CT42567 – Putative inorganic phosphate cotransporter, Drosophila melanogaster [Q5BIE4]

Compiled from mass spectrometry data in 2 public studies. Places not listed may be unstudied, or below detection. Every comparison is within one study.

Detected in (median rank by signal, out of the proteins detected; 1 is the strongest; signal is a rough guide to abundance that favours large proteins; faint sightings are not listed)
- larva — rank 1800 of 5000 (1 study)

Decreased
- P. entomophila infection (16 h) vs uninfected [dissected guts of adult male Drosophila melanogaster]: 3.1-fold (n=5)
- P. entomophila infection (16 h) vs uninfected [dissected guts of adult female Drosophila melanogaster]: 3.7-fold (n=5)